Human salivary duct carcinoma versus adjacent non-tumoral salivary gland: FFPE tissue proteome

Salivary duct carcinoma is a rare, aggressive salivary gland cancer that resembles ductal breast carcinoma. Formalin-fixed, paraffin-embedded tumor sections from patients were compared with sections of adjacent non-tumoral salivary gland tissue using data-independent (SWATH) mass spectrometry.

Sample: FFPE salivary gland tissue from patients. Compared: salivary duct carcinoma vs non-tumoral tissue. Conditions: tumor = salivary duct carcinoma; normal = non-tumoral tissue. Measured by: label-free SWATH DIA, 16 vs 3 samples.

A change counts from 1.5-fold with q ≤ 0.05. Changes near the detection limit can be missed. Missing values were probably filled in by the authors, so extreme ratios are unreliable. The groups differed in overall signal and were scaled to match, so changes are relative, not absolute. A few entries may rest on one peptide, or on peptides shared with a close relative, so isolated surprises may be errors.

Of 3173 proteins compared, 16 were higher and 30 lower in “tumor” than in “normal”.

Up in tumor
Symbol	Protein name	Factor	Consistent replicates
SERPINH1	Serpin H1	9.7-fold	16/16
RBBP4	Histone-binding protein RBBP4	8.1-fold	16/16
ANXA4	Annexin A4	6.6-fold	16/16
NAMPT	Nicotinamide phosphoribosyltransferase	5.6-fold	16/16
HSP90AB1	Heat shock protein HSP 90-beta	4.9-fold	16/16
TOMM40	Mitochondrial import receptor subunit TOM40 homolog	4.7-fold	16/16
HSPA4	Heat shock 70 kDa protein 4	4.3-fold	16/16
RANBP3	Ran-binding protein 3	4.3-fold	16/16
PSMD6	26S proteasome non-ATPase regulatory subunit 6	4.1-fold	16/16
PRMT1	Protein arginine N-methyltransferase 1	4-fold	16/16
DDX3X	ATP-dependent RNA helicase DDX3X	3.5-fold	16/16
DDX5	Probable ATP-dependent RNA helicase DDX5	3.4-fold	16/16
KHSRP	Far upstream element-binding protein 2	3.3-fold	16/16
PIP4K2C	Phosphatidylinositol 5-phosphate 4-kinase type-2 gamma	3.3-fold	16/16
RALY	RNA-binding protein Raly	3.2-fold	16/16
HNRNPM	Heterogeneous nuclear ribonucleoprotein M	3.2-fold	16/16

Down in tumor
Symbol	Protein	Factor	Consistent replicates
CA6	Carbonic anhydrase 6	160-fold	16/16
P04745		130-fold	16/16
PRH1	Salivary acidic proline-rich phosphoprotein 1/2	120-fold	16/16
STATH	Statherin	91-fold	16/16
BPIFA2	BPI fold-containing family A member 2	71-fold	16/16
CST2	Cystatin-SA	66-fold	16/16
PRR27	Proline-rich protein 27	44-fold	16/16
KLK1	Kallikrein-1	35-fold	16/16
ZG16B	Pancreatic adenocarcinoma up-regulated factor	26-fold	16/16
CST1	Cystatin-SN	23-fold	16/16
GPD1	Glycerol-3-phosphate dehydrogenase [NAD(+)], cytoplasmic	22-fold	16/16
LPO	Lactoperoxidase	21-fold	16/16
ADIRF	Adipogenesis regulatory factor	16-fold	16/16
ALDH1L1	Cytosolic 10-formyltetrahydrofolate dehydrogenase	16-fold	16/16
SLC5A5	Sodium/iodide cotransporter	14-fold	16/16
MAOB	Amine oxidase [flavin-containing] B	13-fold	16/16
TPD52L1	Tumor protein D53	11-fold	16/16
AOC3	Amine oxidase [copper-containing] 3	9.9-fold	16/16
FABP4	Fatty acid-binding protein, adipocyte	9.4-fold	16/16
NDUFS4	NADH dehydrogenase [ubiquinone] iron-sulfur protein 4, mitochondrial	8.7-fold	16/16
MAOA	Amine oxidase [flavin-containing] A	8.4-fold	16/16
PLIN1	Perilipin-1	8.3-fold	16/16
HSD11B2	11-beta-hydroxysteroid dehydrogenase type 2	7.9-fold	16/16
FAM3D	Protein FAM3D	7.7-fold	16/16
SEC11C	Signal peptidase complex catalytic subunit SEC11C	7-fold	16/16
SF1	Splicing factor 1	7-fold	16/16
ALAD	Delta-aminolevulinic acid dehydratase	4.4-fold	16/16
ADH1B	All-trans-retinol dehydrogenase [NAD(+)] ADH1B	3.9-fold	16/16
ATP5F1D	ATP synthase F(1) complex subunit delta, mitochondrial	3.2-fold	16/16
GLRX	Glutaredoxin-1	2.9-fold	16/16

Many proteins lower in tumors, including the most strongly lower, are products of the secretory acini, including carbonic anhydrase 6, salivary amylase (P04745), statherin, cystatins, proline-rich protein 1/2, kallikrein-1, lactoperoxidase and the sodium/iodide symporter. Their loss reflects tumor replacing normal glandular parenchyma rather than regulation within the same cells. Lower adipocyte proteins such as FABP4 and perilipin-1 likely reflect more fat in the normal samples. Among the proteins higher in tumors are the collagen chaperone SERPINH1, chaperones HSP90AB1 and HSPA4, and several RNA-binding proteins.